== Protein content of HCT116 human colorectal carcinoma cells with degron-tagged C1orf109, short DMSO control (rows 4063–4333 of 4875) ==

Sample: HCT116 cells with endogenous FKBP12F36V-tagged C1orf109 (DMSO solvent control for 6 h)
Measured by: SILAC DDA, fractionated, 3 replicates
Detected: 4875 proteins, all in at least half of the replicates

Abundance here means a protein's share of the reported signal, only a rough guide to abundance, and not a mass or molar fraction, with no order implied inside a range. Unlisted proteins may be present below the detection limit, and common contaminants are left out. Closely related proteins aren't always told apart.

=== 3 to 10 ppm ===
AAGAB, Alpha- and gamma-adaptin-binding protein p34 [Q6PD74]
AAMDC, Mth938 domain-containing protein [Q9H7C9]
ABHD5, 1-acylglycerol-3-phosphate O-acyltransferase ABHD5 [Q8WTS1]
ABRAXAS2, BRISC complex subunit Abraxas 2 [Q15018]
ACAD8, Isobutyryl-CoA dehydrogenase, mitochondrial [Q9UKU7]
ACBD6, Acyl-CoA-binding domain-containing protein 6 [Q9BR61]
ACYP1, Acylphosphatase-1 [P07311]
ADGRG1, Adhesion G-protein coupled receptor G1 [Q9Y653]
AGTRAP, Type-1 angiotensin II receptor-associated protein [Q6RW13]
AKAP17A, A-kinase anchor protein 17A [Q02040]
AKT1, RAC-alpha serine/threonine-protein kinase [P31749]
AKT1S1, Proline-rich AKT1 substrate 1 [Q96B36]
ALAS1, 5-aminolevulinate synthase, non-specific, mitochondrial [P13196]
ALKBH1, Nucleic acid dioxygenase ALKBH1 [Q13686]
ANAPC4, Anaphase-promoting complex subunit 4 [Q9UJX5]
ANKRD27, Ankyrin repeat domain-containing protein 27 [Q96NW4]
AP1G2, AP-1 complex subunit gamma-like 2 [O75843]
ARHGAP27, Rho GTPase-activating protein 27 [Q6ZUM4]
ARHGAP35, Rho GTPase-activating protein 35 [Q9NRY4]
ARID4A, AT-rich interactive domain-containing protein 4A [P29374]
ARL15, ADP-ribosylation factor-like protein 15 [Q9NXU5]
ARL2BP, ADP-ribosylation factor-like protein 2-binding protein [Q9Y2Y0]
ARL4A, ADP-ribosylation factor-like protein 4A [P40617]
ARL6IP4, ADP-ribosylation factor-like protein 6-interacting protein 4 [F8WCT1]
ARL8A, ADP-ribosylation factor-like protein 8A [Q96BM9]
ARMH3, Armadillo-like helical domain-containing protein 3 [Q5T2E6]
ATR, Serine/threonine-protein kinase ATR [Q13535]
AVEN, Cell death regulator Aven [Q9NQS1]
AVL9, Late secretory pathway protein AVL9 homolog [Q8NBF6]
BABAM2, BRISC and BRCA1-A complex member 2 [Q9NXR7]
BAG4, BAG family molecular chaperone regulator 4 [O95429]
BCAR1, Breast cancer anti-estrogen resistance protein 1 [P56945]
BDH1, D-beta-hydroxybutyrate dehydrogenase, mitochondrial [Q02338]
BIN3, Bridging integrator 3 [Q9NQY0]
BMP2K, BMP-2-inducible protein kinase [Q9NSY1]
BRD1, Bromodomain-containing protein 1 [O95696]
BRD3, Bromodomain-containing protein 3 [Q15059]
BRD8, Bromodomain-containing protein 8 [Q9H0E9]
BUD23, 18S rRNA (guanine-N(7))-methyltransferase [O43709]
C5orf22, UPF0489 protein C5orf22 [Q49AR2]
CAMK2G, Calcium/calmodulin-dependent protein kinase type II subunit gamma [Q13555]
CARNMT1, Carnosine N-methyltransferase [Q8N4J0]
CASC3, Protein CASC3 [O15234]
CCDC50, Coiled-coil domain-containing protein 50 [Q8IVM0]
CCDC93, Coiled-coil domain-containing protein 93 [Q567U6]
CCZ1B/CCZ1, Vacuolar fusion protein CCZ1 homolog B [P86790]
CD81, CD81 antigen [P60033]
CDC123, Translation initiation factor eIF2 assembly protein [O75794]
CDK6, Cyclin-dependent kinase 6 [Q00534]
CEP85, Centrosomal protein of 85 kDa [Q6P2H3]
CFAP20, Cilia- and flagella-associated protein 20 [Q9Y6A4]
CFAP298, Cilia- and flagella-associated protein 298 [P57076]
CHAF1B, Chromatin assembly factor 1 subunit B [Q13112]
CHID1, Chitinase domain-containing protein 1 [Q9BWS9]
CHLSN, Protein cholesin [Q9BRJ6]
CLDND1, Claudin domain-containing protein 1 [Q9NY35]
CNNM4, Metal transporter CNNM4 [Q6P4Q7]
COMMD3, COMM domain-containing protein 3 [Q9UBI1]
CREBBP, CREB-binding protein [Q92793]
CRELD2, Protein disulfide isomerase CRELD2 [Q6UXH1]
CRYL1, Lambda-crystallin homolog [Q9Y2S2]
CRYM, Ketimine reductase mu-crystallin [Q14894]
CSRP2, Cysteine and glycine-rich protein 2 [Q16527]
D2HGDH, D-2-hydroxyglutarate dehydrogenase, mitochondrial [Q8N465]
DHFR, Dihydrofolate reductase [P00374]
DHPS, Deoxyhypusine synthase [P49366]
DHRS7B, Dehydrogenase/reductase SDR family member 7B [Q6IAN0]
DHX57, Putative ATP-dependent RNA helicase DHX57 [Q6P158]
DMAP1, DNA methyltransferase 1-associated protein 1 [Q9NPF5]
EEFSEC, Selenocysteine-specific elongation factor [P57772]
EHBP1, EH domain-binding protein 1 [Q8NDI1]
EIF6, Eukaryotic translation initiation factor 6 [P56537]
ELF1, ETS-related transcription factor Elf-1 [P32519]
ELOVL7, Very long chain fatty acid elongase 7 [A1L3X0]
EMC6, ER membrane protein complex subunit 6 [Q9BV81]
EMC7, Endoplasmic reticulum membrane protein complex subunit 7 [Q9NPA0]
ENSA, Alpha-endosulfine [O43768]
EPN1, Epsin-1 [Q9Y6I3]
ERBB2, Receptor tyrosine-protein kinase erbB-2 [P04626]
ERCC6L, DNA excision repair protein ERCC-6-like [Q2NKX8]
ERG28, Ergosterol biosynthetic protein 28 homolog [Q9UKR5]
F2RL1, Proteinase-activated receptor 2 [P55085]
FAM118B, Protein FAM118B [Q9BPY3]
FAM210A, Protein FAM210A [Q96ND0]
FAM241B, Protein FAM241B [Q96D05]
FAM83F, Protein FAM83F [Q8NEG4]
FARP2, FERM, ARHGEF and pleckstrin domain-containing protein 2 [O94887]
FASTKD5, FAST kinase domain-containing protein 5, mitochondrial [Q7L8L6]
FCF1, rRNA-processing protein FCF1 homolog [Q9Y324]
FERRY3, Ferry endosomal RAB5 effector complex subunit 3 [Q9NQ89]
FNBP1, Formin-binding protein 1 [Q96RU3]
FOCAD, Focadhesin [Q5VW36]
FOXRED1, FAD-dependent oxidoreductase domain-containing protein 1 [Q96CU9]
FYTTD1, UAP56-interacting factor [Q96QD9]
GABPA, GA-binding protein alpha chain [Q06546]
GCSH, Glycine cleavage system H protein, mitochondrial [P23434]
GEMIN6, Gem-associated protein 6 [Q8WXD5]
GFER, FAD-linked sulfhydryl oxidase ALR [P55789]
GGA3, ADP-ribosylation factor-binding protein GGA3 [Q9NZ52]
GGPS1, Geranylgeranyl pyrophosphate synthase [O95749]
GHDC, GH3 domain-containing protein [Q8N2G8]
GMEB1, Glucocorticoid modulatory element-binding protein 1 [Q9Y692]
GON7, EKC/KEOPS complex subunit GON7 [Q9BXV9]
GPR107, Protein GPR107 [Q5VW38]
GRAMD2B, GRAM domain-containing protein 2B [Q96HH9]
GSE1, Genetic suppressor element 1 [Q14687]
GTF2H2C/GTF2H2, General transcription factor IIH subunit 2-like protein [Q6P1K8]
GTF2H4, General transcription factor IIH subunit 4 [Q92759]
IRF3, Interferon regulatory factor 3 [Q14653]
IRS1, Insulin receptor substrate 1 [P35568]
JAK1, Tyrosine-protein kinase JAK1 [P23458]
KANK2, KN motif and ankyrin repeat domain-containing protein 2 [Q63ZY3]
KAT7, Histone acetyltransferase KAT7 [O95251]
KDM2A, Lysine-specific demethylase 2A [Q9Y2K7]
KIF3A, Kinesin-like protein KIF3A [Q9Y496]
L3MBTL3, Lethal(3)malignant brain tumor-like protein 3 [Q96JM7]
LAGE3, EKC/KEOPS complex subunit LAGE3 [Q14657]
LRRC20, Leucine-rich repeat-containing protein 20 [Q8TCA0]
LRRC40, Leucine-rich repeat-containing protein 40 [Q9H9A6]
LRRC41, Leucine-rich repeat-containing protein 41 [Q15345]
LYRM1, LYR motif-containing protein 1 [O43325]
LYRM2, LYR motif-containing protein 2 [Q9NU23]
MAFK, Transcription factor MafK [O60675]
MAPK9, Mitogen-activated protein kinase 9 [P45984]
MAPRE2, Microtubule-associated protein RP/EB family member 2 [Q15555]
MARK3, MAP/microtubule affinity-regulating kinase 3 [P27448]
MCCC1, Methylcrotonoyl-CoA carboxylase subunit alpha, mitochondrial [Q96RQ3]
MED20, Mediator of RNA polymerase II transcription subunit 20 [Q9H944]
MED22, Mediator of RNA polymerase II transcription subunit 22 [Q15528]
MED25, Mediator of RNA polymerase II transcription subunit 25 [Q71SY5]
MED30, Mediator of RNA polymerase II transcription subunit 30 [Q96HR3]
MED9, Mediator of RNA polymerase II transcription subunit 9 [Q9NWA0]
MIEF1, Mitochondrial ribosome and complex I assembly factor AltMIEF1 [L0R8F8]
MIEN1, Migration and invasion enhancer 1 [Q9BRT3]
MKRN2, E3 ubiquitin-protein ligase makorin-2 [Q9H000]
MLLT1, Protein ENL [Q03111]
MORF4L2, Mortality factor 4-like protein 2 [Q15014]
MOSPD1, Motile sperm domain-containing protein 1 [Q9UJG1]
MRFAP1, MORF4 family-associated protein 1 [Q9Y605]
MRPL33, Large ribosomal subunit protein bL33m [O75394]
MRPS18C, Small ribosomal subunit protein bS18m [Q9Y3D5]
MSTO1, Protein misato homolog 1 [Q9BUK6]
MT-ND4, NADH-ubiquinone oxidoreductase chain 4 [P03905]
MT-ND5, NADH-ubiquinone oxidoreductase chain 5 [P03915]
MTFR1L, Mitochondrial fission regulator 1-like [Q9H019]
NDE1, Nuclear distribution protein nudE homolog 1 [Q9NXR1]
NIPA1, Magnesium transporter NIPA1 [Q7RTP0]
NIPSNAP3A, Protein NipSnap homolog 3A [Q9UFN0]
NKTR, NK-tumor recognition protein [P30414]
NOTCH2, Neurogenic locus notch homolog protein 2 [Q04721]
NR2C2, Nuclear receptor subfamily 2 group C member 2 [P49116]
NRAS, GTPase NRas [P01111]
NSMCE1, Non-structural maintenance of chromosomes element 1 homolog [Q8WV22]
NT5C, 5'(3')-deoxyribonucleotidase, cytosolic type [Q8TCD5]
NUDT1, Oxidized purine nucleoside triphosphate hydrolase [P36639]
NUMBL, Numb-like protein [Q9Y6R0]
ORC5, Origin recognition complex subunit 5 [O43913]
ORMDL3, ORM1-like protein 3 [Q8N138]
OSGEPL1, tRNA N6-adenosine threonylcarbamoyltransferase, mitochondrial [Q9H4B0]
PANX1, Pannexin-1 [Q96RD7]
PCTP, Phosphatidylcholine transfer protein [Q9UKL6]
PEX3, Peroxisomal biogenesis factor 3 [P56589]
PHC3, Polyhomeotic-like protein 3 [Q8NDX5]
PI4KA, Phosphatidylinositol 4-kinase alpha [P42356]
PIK3C3, Phosphatidylinositol 3-kinase catalytic subunit type 3 [Q8NEB9]
PKP1, Plakophilin-1 [Q13835]
PKP4, Plakophilin-4 [Q99569]
PLAU, Urokinase-type plasminogen activator [P00749]
PLIN2, Perilipin-2 [Q99541]
PLPP2, Phospholipid phosphatase 2 [O43688]
POLD2, DNA polymerase delta subunit 2 [P49005]
POLR2D, DNA-directed RNA polymerase II subunit RPB4 [O15514]
POLR2I, DNA-directed RNA polymerase II subunit RPB9 [P36954]
POLR3C, DNA-directed RNA polymerase III subunit RPC3 [Q9BUI4]
POP4, Ribonuclease P protein subunit p29 [O95707]
POP7, Ribonuclease P protein subunit p20 [O75817]
PPM1B, Protein phosphatase 1B [O75688]
PPP1R16A, Protein phosphatase 1 regulatory subunit 16A [Q96I34]
PPP3CB, Serine/threonine-protein phosphatase 2B catalytic subunit beta isoform [P16298]
PRAF2, PRA1 family protein 2 [O60831]
PRIM1, DNA primase small subunit [P49642]
PRKD2, Serine/threonine-protein kinase D2 [Q9BZL6]
PTP4A2, Protein tyrosine phosphatase type IVA 2 [Q12974]
PTTG1IP, Pituitary tumor-transforming gene 1 protein-interacting protein [P53801]
RAB2B, Ras-related protein Rab-2B [Q8WUD1]
RAB3A, Ras-related protein Rab-3A [P20336]
RAB6B, Ras-related protein Rab-6B [Q9NRW1]
RALBP1, RalA-binding protein 1 [Q15311]
RAP2C, Ras-related protein Rap-2c [Q9Y3L5]
RBM45, RNA-binding protein 45 [Q8IUH3]
RBM5, RNA-binding protein 5 [P52756]
REEP4, Receptor expression-enhancing protein 4 [Q9H6H4]
RFK, Riboflavin kinase [Q969G6]
RHBDD2, Rhomboid domain-containing protein 2 [Q6NTF9]
RLF, Zinc finger protein Rlf [Q13129]
RNF126, E3 ubiquitin-protein ligase RNF126 [Q9BV68]
SACS, Sacsin [Q9NZJ4]
SBNO1, Protein strawberry notch homolog 1 [A3KN83]
SCAF1, Splicing factor, arginine/serine-rich 19 [Q9H7N4]
SCYL3, Protein-associating with the carboxyl-terminal domain of ezrin [Q8IZE3]
SDR39U1, Epimerase family protein SDR39U1 [Q9NRG7]
SELENOF, Selenoprotein F [O60613]
SENP3, Sentrin-specific protease 3 [Q9H4L4]
SEPHS2, Selenide, water dikinase 2 [Q99611]
SFT2D2, Vesicle transport protein SFT2B [O95562]
SHC1, SHC-transforming protein 1 [P29353]
SIGMAR1, Sigma non-opioid intracellular receptor 1 [Q99720]
SIRT5, NAD-dependent protein deacylase sirtuin-5, mitochondrial [Q9NXA8]
SLC12A7, Solute carrier family 12 member 7 [Q9Y666]
SLC17A5, Sialin [Q9NRA2]
SLC30A9, Proton-coupled zinc antiporter SLC30A9, mitochondrial [Q6PML9]
SLC33A1, Acetyl-coenzyme A transporter 1 [O00400]
SLC35A1, CMP-sialic acid transporter [P78382]
SMDT1, Essential MCU regulator, mitochondrial [Q9H4I9]
SMG8, Nonsense-mediated mRNA decay factor SMG8 [Q8ND04]
SMYD3, Histone-lysine N-methyltransferase SMYD3 [Q9H7B4]
SP1, Transcription factor Sp1 [P08047]
SPIN1, Spindlin-1 [Q9Y657]
SPPL2A, Signal peptide peptidase-like 2A [Q8TCT8]
SPTY2D1, Protein SPT2 homolog [Q68D10]
SQLE, Squalene monooxygenase [Q14534]
SRCAP, Helicase SRCAP [Q6ZRS2]
STAG1, Cohesin subunit SA-1 [Q8WVM7]
STARD7, StAR-related lipid transfer protein 7, mitochondrial [Q9NQZ5]
STK4, Serine/threonine-protein kinase 4 [Q13043]
SUGCT, Succinyl-CoA:glutarate CoA-transferase [Q9HAC7]
SURF2, Surfeit locus protein 2 [Q15527]
SYNE3, Nesprin-3 [Q6ZMZ3]
TAX1BP3, Tax1-binding protein 3 [O14907]
TBC1D8B, TBC1 domain family member 8B [Q0IIM8]
TBC1D9B, TBC1 domain family member 9B [Q66K14]
TBK1, Serine/threonine-protein kinase TBK1 [Q9UHD2]
TIAM1, Rho guanine nucleotide exchange factor TIAM1 [Q13009]
TMEM106B, Transmembrane protein 106B [Q9NUM4]
TMEM131, Transmembrane protein 131 [Q92545]
TMEM161A, Transmembrane protein 161A [Q9NX61]
TMEM41A, Transmembrane protein 41A [Q96HV5]
TMEM70, Transmembrane protein 70, mitochondrial [Q9BUB7]
TMSB15B/TMSB15A, Thymosin beta-15B [P0CG35]
TMUB1, Transmembrane and ubiquitin-like domain-containing protein 1 [Q9BVT8]
TMX3, Protein disulfide-isomerase TMX3 [Q96JJ7]
TP53I11, Tumor protein p53-inducible protein 11 [E9PIK4]
TPRG1L, Tumor protein p63-regulated gene 1-like protein [Q5T0D9]
TRABD, TraB domain-containing protein [Q9H4I3]
TRAFD1, TRAF-type zinc finger domain-containing protein 1 [O14545]
TRAPPC10, Trafficking protein particle complex subunit 10 [P48553]
TRIM5, Tripartite motif-containing protein 5 [Q9C035]
TTC17, Tetratricopeptide repeat protein 17 [Q96AE7]
TXNL4A, Thioredoxin-like protein 4A [P83876]
UBE2C, Ubiquitin-conjugating enzyme E2 C [O00762]
UBIAD1, UbiA prenyltransferase domain-containing protein 1 [Q9Y5Z9]
UEVLD, Ubiquitin-conjugating enzyme E2 variant 3 [Q8IX04]
UFC1, Ubiquitin-fold modifier-conjugating enzyme 1 [Q9Y3C8]
UGGT2, UDP-glucose:glycoprotein glucosyltransferase 2 [Q9NYU1]
ULBP2/RAET1L/RAET1G, UL16-binding protein 2 [Q9BZM5]
USP16, Ubiquitin carboxyl-terminal hydrolase 16 [Q9Y5T5]
USP3, Ubiquitin carboxyl-terminal hydrolase 3 [Q9Y6I4]
VEZF1, Vascular endothelial zinc finger 1 [Q14119]
VMA12, Vacuolar ATPase assembly protein VMA12 [Q8N511]
VMA22, Vacuolar ATPase assembly protein VMA22 [Q96NT0]
VPS11, Vacuolar protein sorting-associated protein 11 homolog [Q9H270]
VPS18, Vacuolar protein sorting-associated protein 18 homolog [Q9P253]
WARS2, Tryptophan--tRNA ligase, mitochondrial [Q9UGM6]
WASHC4, WASH complex subunit 4 [Q2M389]
WASL, Actin nucleation-promoting factor WASL [O00401]
YJU2, Splicing factor YJU2 [Q9BW85]
ZCCHC7, Zinc finger CCHC domain-containing protein 7 [Q8N3Z6]
ZDHHC13, Palmitoyltransferase ZDHHC13 [Q8IUH4]
ZFAND5, AN1-type zinc finger protein 5 [O76080]
ZFYVE16, Zinc finger FYVE domain-containing protein 16 [Q7Z3T8]
ZNF451, E3 SUMO-protein ligase ZNF451 [Q9Y4E5]